== FPP6, Filament-like plant protein 6, Arabidopsis thaliana [Q9C698] ==

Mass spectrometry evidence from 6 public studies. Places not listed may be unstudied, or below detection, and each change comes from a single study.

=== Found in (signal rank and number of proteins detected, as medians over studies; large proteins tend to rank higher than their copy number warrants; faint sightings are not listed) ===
• root	rank 4300 of 7600 (3 studies, 750 to 5200)

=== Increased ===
• Arabidopsis thaliana plants | nitrogen starvation vs control with nitrogen, in atg5 knockout | 1.8× (n=4)

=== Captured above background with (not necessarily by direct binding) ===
• streptavidin pull-downs from 5-day-old Arabidopsis thaliana whole seedlings | TurboID-YFP-LTI6b pull-down vs no-bait background control, in Col-0 | quantified only in Col-0 LTI6b bait (n=3)
• streptavidin pull-downs from 5-day-old Arabidopsis thaliana whole seedlings | TurboID-YFP-LTI6b pull-down vs no-bait background control, in cesa3je5 | quantified only in je5 LTI6b bait (n=3)
• streptavidin pull-downs from biotin-treated Col-0 seedlings expressing TurboID-YFP-LTI6b vs streptavidin pull-downs from biotin-treated Col-0 seedlings without TurboID construct | TurboID-YFP-LTI6b pull-down vs untagged Col-0 background | quantified only in LTI6b in Col-0 (n=3)
• streptavidin pull-downs from biotin-treated rhm1-1 mutant seedlings expressing TurboID-YFP-LTI6b vs streptavidin pull-downs from biotin-treated rhm1-1 mutant seedlings without TurboID construct | TurboID-YFP-LTI6b pull-down vs untagged rhm1-1 background | quantified only in LTI6b in rhm1-1 (n=3)
• streptavidin pull-downs of biotinylated proteins from five-day-old Arabidopsis thaliana seedlings | TurboID-YFP-REM1.2 vs Col-0 without TurboID, both in 0.5 M sorbitol for 15 min | quantified only in REM1.2 sorbitol (n=3)
• streptavidin pull-downs from 7-day-old Arabidopsis thaliana seedlings expressing TurboID-Venus-ROP6 vs streptavidin pull-downs from 7-day-old Arabidopsis thaliana seedlings expressing TurboID-YFP | TurboID-ROP6 pull-down vs TurboID-YFP alone, both mock-treated | 5.2× (n=3)
• streptavidin pull-downs from 7-day-old Arabidopsis thaliana seedlings expressing TurboID-Venus-ROP6 vs streptavidin pull-downs from 7-day-old Arabidopsis thaliana seedlings expressing TurboID-YFP | TurboID-ROP6 pull-down vs TurboID-YFP alone, both IAA-treated | 4.6× (n=3)